LOC_Os12g38000, 60S ribosomal protein L2, Oryza sativa [Q2QNF3]

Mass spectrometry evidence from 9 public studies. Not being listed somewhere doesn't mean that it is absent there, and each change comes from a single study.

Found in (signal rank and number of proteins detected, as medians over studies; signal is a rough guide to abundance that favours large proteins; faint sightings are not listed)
- leaf (Oryza sativa with Magnaporthe oryzae) — #78 of 2300 (1 study)
- shoot — #150 of 4300 (1 study)
- shoot (Oryza sativa with Rhizoctonia solani) — #150 of 4300 (1 study)
- seedling — #320 of 4200 (1 study)
- leaf — #250 of 2200 (6 studies, 110 to 1300)
- leaf (Oryza sativa with Schizotetranychus oryzae) — #200 of 510 (1 study)
- anther — #760 of 1700 (1 study)

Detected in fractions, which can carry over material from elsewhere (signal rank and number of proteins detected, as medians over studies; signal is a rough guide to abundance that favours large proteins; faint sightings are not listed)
- shoot, extracellular vesicles — #89 of 3900 (1 study)
- shoot, extracellular vesicles (Oryza sativa with Rhizoctonia solani) — #220 of 3300 (1 study)